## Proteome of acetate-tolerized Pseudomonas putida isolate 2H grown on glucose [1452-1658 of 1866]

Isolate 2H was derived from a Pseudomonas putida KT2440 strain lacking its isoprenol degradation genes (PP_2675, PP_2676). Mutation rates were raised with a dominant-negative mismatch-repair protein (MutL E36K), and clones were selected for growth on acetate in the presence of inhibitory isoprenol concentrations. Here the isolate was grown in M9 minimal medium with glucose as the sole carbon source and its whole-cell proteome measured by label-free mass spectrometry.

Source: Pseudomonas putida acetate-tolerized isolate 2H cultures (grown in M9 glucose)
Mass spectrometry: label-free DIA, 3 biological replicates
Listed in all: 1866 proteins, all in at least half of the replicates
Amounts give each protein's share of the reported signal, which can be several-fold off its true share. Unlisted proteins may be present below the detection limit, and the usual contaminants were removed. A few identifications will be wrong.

PP_1967 (Deoxyribonuclease, TatD family) [Q88LG6]: 38 ppm; aguA (Agmatine deiminase) [Q88R68]: 38 ppm; rbsB (Ribose ABC transporter, periplasmic ribose-binding protein) [Q88K38]: 38 ppm; PP_3290 (Universal stress protein family) [Q88HR3]: 38 ppm; ispA (Geranyltranstransferase) [Q88QG6]: 37 ppm; PP_2436 (Transcriptional regulator, LysR family) [Q88K55]: 37 ppm; PP_0285 (Probable Fe(2+)-trafficking protein) [Q88R49]: 37 ppm; copR (Transcriptional activator CopR) [Q88C00]: 37 ppm; PP_4515 (Transcriptional regulator, MarR family) [Q88EF0]: 37 ppm; ssuD (Alkanesulfonate monooxygenase) [Q88R95]: 37 ppm, detected in 2 of 3; PP_4030 (Enoyl-CoA hydratase/isomerase family protein) [Q88FQ7]: 37 ppm; PP_1695 (Sodium-solute symporter/sensory box histidine kinase/response regulator, putative) [Q88M79]: 37 ppm; PP_1519 (Lipoprotein, putative) [Q88MQ1]: 36 ppm; PP_4579 (Transcriptional regulator, LysR family) [Q88E87]: 36 ppm; recD (RecBCD enzyme subunit RecD) [Q88DZ6]: 36 ppm; murB (UDP-N-acetylenolpyruvoylglucosamine reductase) [Q88LM5]: 36 ppm.
PP_4633 (SMc04008-like domain-containing protein) [Q88E35]: 36 ppm; PP_3019 (Carbon-nitrogen hydrolase family protein) [Q88II0]: 36 ppm; trkA (Potassium uptake protein TrkA) [Q88RR4]: 36 ppm, detected in 2 of 3; zwf-3 (Glucose-6-phosphate 1-dehydrogenase) [Q88C32]: 36 ppm; ldhA (D-lactate dehydrogenase) [Q88MC4]: 36 ppm; PP_4204 (Transcriptional regulator, Cro/CI family) [Q88F94]: 35 ppm; PP_2444 (Transcriptional regulator, LysR family) [Q88K48]: 35 ppm; PP_0512 (Lipoprotein) [Q88QI1]: 35 ppm; ftsX (Cell division protein FtsX) [Q88CS1]: 35 ppm; anmK (Anhydro-N-acetylmuramic acid kinase) [Q88QQ4]: 35 ppm; hpd (4-hydroxyphenylpyruvate dioxygenase) [Q88HC7]: 35 ppm; PP_3506 (Magnesium chelatase, subunit ChII) [Q88H59]: 35 ppm; PP_1398 (Flavin reductase like domain-containing protein) [Q88N18]: 35 ppm; quiC1 (3-dehydroshikimate dehydratase) [Q88JU3]: 35 ppm, detected in 2 of 3; rsmB (Ribosomal RNA small subunit methyltransferase B) [Q88RR3]: 35 ppm; PP_4971 (Membrane-bound lytic murein transglycosylase A) [Q88D56]: 35 ppm.
mgtE (Magnesium transporter MgtE) [Q88EJ1]: 35 ppm; PP_4586 (M61 glycyl aminopeptidase) [Q88E80]: 35 ppm; PP_3931 (Transporter, sodium/sulfate symporter family) [Q88FZ5]: 35 ppm; PP_0749 (Uncharacterized protein) [Q88PU9]: 35 ppm; PP_1184 (Dienelactone hydrolase family protein) [Q88NM3]: 35 ppm; aroE-1 (Shikimate dehydrogenase (NADP(+))) [Q88RQ5]: 34 ppm; dppA (Dipeptide ABC transporter, periplasmic dipeptide-binding protein) [Q88PG8]: 34 ppm; PP_2476 (Alcohol dehydrogenase, zinc-containing) [Q88K17]: 34 ppm; PP_1617 (Esterase, putative) [Q88MF4]: 34 ppm; recB (RecBCD enzyme subunit RecB) [Q88DZ5]: 34 ppm; rep (ATP-dependent DNA helicase Rep) [Q88CB7]: 34 ppm; PP_2874 (Uncharacterized protein) [Q88IX5]: 34 ppm; PP_1918 (Endolytic murein transglycosylase) [Q88LL2]: 34 ppm; PP_5332 (Putative glucose-6-phosphate 1-epimerase) [Q88C51]: 33 ppm; PP_1057 (Transcriptional regulator, PadR family) [Q88NZ6]: 33 ppm; PP_2356 (Phytochrome family protein, putative) [Q88KD4]: 33 ppm.
rlmG (Ribosomal RNA large subunit methyltransferase G) [Q88E20]: 33 ppm; PP_2323 (Conserved domain protein) [Q88KG7]: 33 ppm, detected in 2 of 3; PP_4316 (D-isomer specific 2-hydroxyacid dehydrogenase family protein) [Q88EY4]: 33 ppm; arsC-1 (Arsenate reductase) [Q88MC8]: 33 ppm; PP_3067 (PIN like domain-containing protein) [Q88ID2]: 33 ppm; glpE (Thiosulfate sulfurtransferase GlpE) [Q88QT9]: 33 ppm; PP_4013 (MutT/nudix family protein) [Q88FS0]: 33 ppm; gcvP2 (Glycine dehydrogenase (decarboxylating) 2) [Q88CI9]: 33 ppm; mexT (Transcriptional regulator MexT) [Q88J23]: 32 ppm; PP_0142 (ABC transporter, permease protein, putative) [Q88RI7]: 32 ppm; PP_3720 (NAD(P)H quinone oxidoreductase, putative) [Q88GK1]: 32 ppm; PP_2307 (CHAD domain-containing protein) [Q88KI3]: 32 ppm, detected in 2 of 3; PP_0886 (DUF541 domain-containing protein) [Q88PG4]: 32 ppm, detected in 2 of 3; argE (Acetylornithine deacetylase) [Q88CJ5]: 32 ppm; cpoB (Cell division coordinator CpoB) [P0A130]: 32 ppm; PP_0578 (Methyltransferase, putative) [Q88QB6]: 31 ppm.
PP_3585 (RND transporter, membrane fusion protein) [Q88GY1]: 31 ppm; PP_3234 (Heat shock protein, HSP20 family) [Q88HW9]: 31 ppm, detected in 2 of 3; PP_3797 (Peptidase) [Q88GC7]: 31 ppm; PP_0884 (Dipeptide ABC transporter, periplasmic peptide-binding protein) [Q88PG6]: 31 ppm; PP_2505 (GAF domain/GGDEF domain protein) [Q88JY8]: 31 ppm; est (Esterase) [Q88FR2]: 31 ppm, detected in 2 of 3; fruK (Phosphofructokinase) [Q88PQ4]: 31 ppm; gatC (Aspartyl/glutamyl-tRNA(Asn/Gln) amidotransferase subunit C) [Q88PB8]: 31 ppm; lolE (Lipoprotein releasing system, permease protein) [Q88KY3]: 31 ppm; rsmJ (Ribosomal RNA small subunit methyltransferase J) [Q88MQ7]: 30 ppm; aer-1 (Aerotaxis receptor Aer-1) [Q88KN3]: 30 ppm; PP_1507 (tRNA threonylcarbamoyladenosine biosynthesis protein TsaB) [Q88MR3]: 30 ppm; pilJ (Type IV pili methyl-accepting chemotaxis transducer PilJ) [Q88D39]: 30 ppm, detected in 2 of 3; erpA (Iron-sulfur cluster insertion protein ErpA) [Q88QQ5]: 30 ppm; PP_3546 (Sensory box histidine kinase/response regulator) [Q88H19]: 30 ppm; PP_1013 (Histidine kinase) [Q88P40]: 30 ppm.
PP_3569 (Quinate dehydrogenase (Pyrroloquinoline-quinone), putative) [Q88GZ6]: 30 ppm; PP_5345 (Acetyltransferase, GNAT family) [Q88C38]: 30 ppm, detected in 2 of 3; PP_0052 (Metallo-beta-lactamase family protein) [Q88RS7]: 30 ppm; PP_5235 (Ubiquinone biosynthesis accessory factor UbiK) [Q88CE6]: 30 ppm; wbpZ (Glycosyl transferase WbpZ) [Q88LX5]: 30 ppm; fliI (Flagellum-specific ATP synthase FliI) [Q88ET7]: 30 ppm; PP_5305 (Epimerase/dehydratase-related protein) [Q88C78]: 30 ppm; aroE-2 (Shikimate dehydrogenase (NADP(+))) [Q88IJ7]: 30 ppm; fadAx (3-ketoacyl-CoA thiolase) [Q88KS4]: 30 ppm; hutU (Urocanate hydratase) [Q88CZ6]: 30 ppm; PP_0281 (Amino acid ABC transporter, permease protein) [Q88R53]: 29 ppm; PP_3024 (ATP-binding protein) [Q88IH5]: 29 ppm; PP_0063 (Lipid A biosynthesis lauroyl acyltransferase, putative) [Q88RR6]: 29 ppm; PP_0772 (Metallo-beta-lactamase family protein) [Q88PS6]: 29 ppm; czrR-1 (DNA-binding response regulator CzrR) [Q88RV0]: 29 ppm; PP_5263 (GGDEF domain protein) [Q88CB8]: 29 ppm, detected in 2 of 3.
PP_5154 (Oxidoreductase, FAD-binding, putative) [Q88CM6]: 29 ppm; PP_4114 (ATP-binding protein) [Q88FI2]: 29 ppm; PP_0536 (Hemerythrin-like domain-containing protein) [Q88QF8]: 29 ppm; PP_1968 (Transcriptional regulator, TetR family) [Q88LG5]: 29 ppm; PP_1486 (Polyamine ABC transporter, periplasmic polyamine-binding protein) [Q88MT2]: 28 ppm; PP_4377 (Flagellin FlaG, putative) [Q88ES6]: 28 ppm; kdtA (3-deoxy-D-manno-octulosonic-acid transferase) [Q88D99]: 28 ppm; mutM (Formamidopyrimidine-DNA glycosylase) [Q88CQ5]: 28 ppm; PP_5173 (RND efflux transporter) [Q88CK7]: 28 ppm, detected in 2 of 3; PP_0408 (Hydrolase or acyltransferase) [Q88QT0]: 28 ppm; PP_0346 (Heptose kinase WapQ, putative) [Q88QY8]: 28 ppm; phrB (Deoxyribodipyrimidine photolyase) [Q88PV9]: 28 ppm, detected in 2 of 3; PP_5094 (Pyridoxal phosphate homeostasis protein) [Q88CT6]: 28 ppm; PP_4521 (Aerotaxis receptor, putative) [Q88EE4]: 28 ppm; PP_2351 (Acetyl-CoA synthetase, putative) [Q88KD9]: 28 ppm; creA (CreA protein) [Q88Q06]: 28 ppm.
pxpA2 (5-oxoprolinase subunit A 2) [Q88E89]: 28 ppm; PP_3289 (Acetyltransferase, GNAT family) [Q88HR4]: 28 ppm; PP_3636 (Sulfonate ABC transporter, periplasmic sulfonate-binding protein, putative) [Q88GT2]: 28 ppm, detected in 2 of 3; PP_1628 (CinA domain protein) [Q88ME5]: 28 ppm; selD (Selenide, water dikinase) [P59392]: 28 ppm; sbcB (Exodeoxyribonuclease I) [Q88N51]: 28 ppm; PP_0425 (OsmC family protein) [Q88QR3]: 28 ppm; PP_0180 (Cytochrome c family protein) [Q88RF0]: 28 ppm; PP_4539 (Transcriptional regulator, LysR family) [Q88EC7]: 28 ppm; bolA (BolA protein) [Q88M18]: 28 ppm; PP_4940 (Glycosyltransferase) [Q88D87]: 28 ppm; rlmH (Ribosomal RNA large subunit methyltransferase H) [Q88DL7]: 28 ppm; pcaC (4-carboxymuconolactone decarboxylase) [Q88N35]: 28 ppm, detected in 2 of 3; PP_3093 (Type VI secretion system baseplate subunit TssK) [Q88IA6]: 27 ppm; lexA1 (LexA repressor 1) [P0A153]: 27 ppm, detected in 2 of 3; eutB (Ethanolamine ammonia-lyase, heavy subunit) [Q88QF1]: 27 ppm, detected in 2 of 3.
PP_4689 (Heme/hemin ABC transporter, periplasmic heme/hemin-binding protein) [Q88DX9]: 27 ppm; PP_3924 (SCP2 domain-containing protein) [Q88G02]: 27 ppm; PP_0576 (Lipoprotein, putative) [Q88QB8]: 27 ppm; PP_0357 (ACT domain protein) [Q88QX7]: 27 ppm; PP_0120 (Zinc ABC transporter, periplasmic zinc-binding protein ZnuA, putative) [Q88RK9]: 27 ppm; coq7 (3-demethoxyubiquinol 3-hydroxylase) [Q88QR1]: 27 ppm; PP_4943 (Glycosyl transferase, putative) [Q88D84]: 26 ppm; xseA (Exodeoxyribonuclease 7 large subunit) [Q88P26]: 26 ppm; PP_1497 (Transcriptional regulator, TetR family) [Q88MS2]: 26 ppm; PP_0672 (Sensory box protein) [Q88Q26]: 26 ppm; PP_0837 (Regulator of flagellation) [Q88PL3]: 26 ppm, detected in 2 of 3; PP_2102 (Deoxyguanosinetriphosphate triphosphohydrolase, putative) [Q88L33]: 26 ppm; PP_4619 (Maleylacetoacetate isomerase, putative) [Q88E49]: 26 ppm, detected in 2 of 3; PP_3802 (Cation ABC transporter, ATP-binding protein, putative) [Q88GC2]: 26 ppm; bioC (Malonyl-[acyl-carrier protein] O-methyltransferase) [Q88QW9]: 26 ppm; folK-2 (2-amino-4-hydroxy-6-hydroxymethyldihydropteridine pyrophosphokinase) [Q88DX0]: 26 ppm.
PP_4200 (Solute-binding protein family 3/N-terminal domain-containing protein) [Q88F98]: 26 ppm; PP_0251 (Phosphatidic acid phosphatase type 2/haloperoxidase domain-containing protein) [Q88R82]: 26 ppm; PP_4035 (Transporter, NCS1 nucleoside transporter family) [Q88FQ2]: 25 ppm; PP_3126 (Polysaccharide export protein, putative) [Q88I75]: 25 ppm; PP_4652 (Membrane protein, putative) [Q88E16]: 25 ppm, detected in 2 of 3; PP_4622 (Transcriptional regulator, IclR family) [Q88E46]: 25 ppm; PP_2230 (Multicomponent potassium-proton antiporter, subunit A/B, putative) [Q88KR0]: 25 ppm; PP_2700 (AhpC/TSA family protein) [Q88JE9]: 25 ppm; PP_5267 (Cytochrome c5) [Q88CB4]: 25 ppm; pth (Peptidyl-tRNA hydrolase) [Q88PX8]: 25 ppm; mcpA (Methyl-accepting chemotaxis protein McpA) [Q88KP1]: 25 ppm; aroF-2 (Phospho-2-dehydro-3-deoxyheptonate aldolase) [Q88IB9]: 24 ppm; PP_2306 (Lipoprotein, putative) [Q88KI4]: 24 ppm, detected in 2 of 3; hslR (Heat shock protein 15) [Q88R83]: 24 ppm; adh (2,3-butanediol dehydrogenase) [Q88QE2]: 24 ppm; PP_1459 (CBS domain protein) [Q88MV9]: 24 ppm.
sbcD (Exonuclease SbcD) [Q88LB0]: 24 ppm; PP_1146 (Lipoprotein) [Q88NQ9]: 24 ppm, detected in 2 of 3; folA (Dihydrofolate reductase) [Q88CP8]: 24 ppm; PP_5002 (Gamma-butyrobetaine hydroxylase-like N-terminal domain-containing protein) [Q88D26]: 24 ppm; PP_1502 (OmpA family protein) [Q88MR7]: 24 ppm, detected in 2 of 3; PP_0696 (Energy transducer TonB) [Q88Q02]: 24 ppm; ftsI (Penicillin-binding protein 3) [Q88N82]: 24 ppm; PP_0797 (DUF2383 domain-containing protein) [Q88PQ1]: 23 ppm; maf-1 (dTTP/UTP pyrophosphatase) [Q88PB4]: 23 ppm; PP_2583 (Acetyltransferase, GNAT family) [Q88JR6]: 23 ppm; PP_3822 (Cytochrome c family protein) [Q88GA3]: 23 ppm; PP_1549 (Transcriptional regulator, Cro/CI family) [Q88MM2]: 23 ppm; PP_2332 (Retropepsin-like aspartic endopeptidase domain-containing protein) [Q88KF8]: 23 ppm; PP_4293 (Nucleoside-specific outer membrane channel protein Tsx) [Q88F07]: 23 ppm; ccoN-2 (Cytochrome c oxidase, cbb3-type, subunit I) [Q88F44]: 23 ppm, detected in 2 of 3; PP_0694 (Chromosome partitioning protein) [Q88Q04]: 23 ppm.
PP_0296 (Glycine betaine/L-proline ABC transporter, periplasmic binding protein) [Q88R38]: 23 ppm; PP_0919 (ATPase) [Q88PD1]: 23 ppm; PP_4214 (Aminotransferase, class V) [Q88F84]: 23 ppm; PP_2083 (Lipase, putative) [Q88L52]: 22 ppm; gad (Guanine aminohydrolase) [Q88F18]: 22 ppm; ydiU (Protein nucleotidyltransferase YdiU) [Q88CW2]: 22 ppm; PP_0790 (Inner membrane protein AmpE) [Q88PQ8]: 22 ppm; PP_0805 (Outer membrane efflux protein) [Q88PP3]: 22 ppm, detected in 2 of 3; PP_4824 (Sensor histidine kinase/response regulator) [Q88DK1]: 22 ppm; PP_5175 (HlyD family secretion protein) [Q88CK5]: 22 ppm; PP_5144 (NRDE family protein) [Q88CN6]: 22 ppm; pvdE (Pyoverdine ABC export system, permease/ATP-binding protein) [Q88F82]: 22 ppm, detected in 2 of 3; PP_4306 (S-adenosylmethionine-dependent methyltransferase domain-containing protein) [Q88EZ4]: 22 ppm, detected in 2 of 3; PP_1492 (Sensor histidine kinase/response regulator) [Q88MS6]: 21 ppm, detected in 2 of 3; PP_4542 (ABC transporter, ATP-binding protein/permease protein, putative) [Q88EC4]: 21 ppm; PP_0804 (Protein secretion ABC efflux system, permease and ATP-binding protein) [Q88PP4]: 21 ppm.
kdpD (Histidine kinase) [Q88FD9]: 21 ppm; orn (Oligoribonuclease) [Q88DC5]: 21 ppm; PP_3088 (ImpA N-terminal domain-containing protein) [Q88IB1]: 21 ppm; PP_5067 (Potassium efflux system protein KefA, putative) [Q88CW3]: 21 ppm; dsbG (Thiol:disulfide interchange protein DsbG) [Q88F62]: 21 ppm; PP_3090 (OmpA domain protein) [Q88IA9]: 21 ppm, detected in 2 of 3; PP_2016 (DUF2797 domain-containing protein) [Q88LB9]: 21 ppm, detected in 2 of 3; flgK (Flagellar hook-associated protein FlgK) [Q88ES2]: 21 ppm; PP_5126 (HDOD domain-containing protein) [Q88CQ4]: 21 ppm; cmoB (tRNA U34 carboxymethyltransferase) [Q88MX8]: 21 ppm; PP_2424 (RNA 2',3'-cyclic phosphodiesterase) [Q88K67]: 21 ppm, detected in 2 of 3; PP_0430 (Uncharacterized protein) [Q88QQ8]: 21 ppm; PP_4447 (DUF4297 domain-containing protein) [Q88EL5]: 21 ppm; PP_4212 (Pyoverdine biosynthesis related protein) [Q88F86]: 21 ppm, detected in 2 of 3; flgE (Flagellar hook protein FlgE) [Q88ER5]: 20 ppm.